AXIN1 co-immunoprecipitation from DMSO-treated human HCT116 colorectal cancer cells

AXIN1 was immunoprecipitated with a rabbit monoclonal antibody from human HCT116 colorectal cancer cells treated briefly with DMSO (vehicle), and compared with a rabbit isotype IgG control pull-down. AXIN1 is the scaffold of the beta-catenin destruction complex, in which GSK3B phosphorylates beta-catenin and marks it for degradation, keeping Wnt signalling off. HCT116 cells carry an activating beta-catenin mutation.

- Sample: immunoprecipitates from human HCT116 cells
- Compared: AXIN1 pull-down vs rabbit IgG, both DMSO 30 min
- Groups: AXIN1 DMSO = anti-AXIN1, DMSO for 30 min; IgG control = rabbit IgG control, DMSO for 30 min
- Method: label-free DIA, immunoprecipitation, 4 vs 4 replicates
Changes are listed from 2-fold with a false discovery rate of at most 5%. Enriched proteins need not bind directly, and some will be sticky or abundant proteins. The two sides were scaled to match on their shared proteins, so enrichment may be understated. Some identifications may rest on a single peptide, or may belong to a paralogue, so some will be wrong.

Of 2868 proteins tested, 10 were enriched.

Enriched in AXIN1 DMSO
AXIN1: 46×, 4/4 agree; BIRC2: 22×, 4/4 agree; GSK3B: 14×, 4/4 agree; CTNNB1: 3.4×, 4/4 agree; CTNNA1: 2.7×, 4/4 agree.

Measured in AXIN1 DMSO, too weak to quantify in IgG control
AXIN2: 4/4 replicates; IKZF5: 4/4 replicates; DCTN3: 4/4 replicates; NANS: 4/4 replicates; AMER1: 4/4 replicates.

Besides AXIN1 itself, the enriched proteins include core destruction-complex members: GSK3B, beta-catenin, AXIN2 and the APC-associated protein AMER1, along with alpha-catenin, which binds beta-catenin. BIRC2, an IAP-family E3 ubiquitin ligase, is also strongly enriched; it is not a textbook destruction-complex component, so it may be a less established partner or an antibody-related background.